**PTI13 (PTI1-like tyrosine-protein kinase 3) in Arabidopsis thaliana [B9DFG5]**

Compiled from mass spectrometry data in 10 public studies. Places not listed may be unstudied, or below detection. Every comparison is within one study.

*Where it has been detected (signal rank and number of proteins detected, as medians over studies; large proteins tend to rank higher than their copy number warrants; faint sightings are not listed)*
- whole plant [#2600 of 4600 (1 study)]
- cell suspension culture [#2700 of 4800 (1 study)]
- seedling [#3200 of 5700 (4 studies, 2600 to 4200)]
- seed [#5400 of 7800 (1 study)]

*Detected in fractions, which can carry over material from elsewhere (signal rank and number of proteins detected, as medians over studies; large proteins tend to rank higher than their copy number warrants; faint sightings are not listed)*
- root, plasma membrane [#1400 of 4800 (1 study)]

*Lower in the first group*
- 24 h white light vs 0 h (etiolated) — whole seedlings of Arabidopsis thaliana Col-0 grown 3 days in the dark — 2-fold (n=3)
- 48 h white light vs 0 h (etiolated) — whole seedlings of Arabidopsis thaliana Col-0 grown 3 days in the dark — 3.2-fold (n=3)
- 72 h white light vs 0 h (etiolated) — whole seedlings of Arabidopsis thaliana Col-0 grown 3 days in the dark — 2.6-fold (n=3)
- proUBQ10::sfGFP-MfnG (OMY-producing) vs wild type — shoots of 14-day-old Arabidopsis thaliana seedlings grown on MS Gelzan plates — 2-fold (n=3)

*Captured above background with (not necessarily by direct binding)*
- TurboID-ROP6 pull-down vs TurboID-YFP alone, both mock-treated — streptavidin pull-downs from 7-day-old Arabidopsis thaliana seedlings expressing TurboID-Venus-ROP6 vs streptavidin pull-downs from 7-day-old Arabidopsis thaliana seedlings expressing TurboID-YFP — quantified only in ROP6 mock (n=3)